== PLEOSDRAFT_156657 DJ-1_PfpI domain-containing protein in Pleurotus ostreatus ==

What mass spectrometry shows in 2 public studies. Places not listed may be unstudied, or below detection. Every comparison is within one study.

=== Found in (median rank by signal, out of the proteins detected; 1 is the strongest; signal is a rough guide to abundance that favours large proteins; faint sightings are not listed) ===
cultured cells  rank 510 of 3500 (2 studies, 300 to 710)

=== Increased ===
xylose only vs glucose only as carbon source [Pleurotus ostreatus mycelium grown in submerged culture]: 2.5x (n=2)
30% glucose/70% xylose vs glucose only as carbon source [Pleurotus ostreatus mycelium grown in submerged culture]: 1.6x (n=2)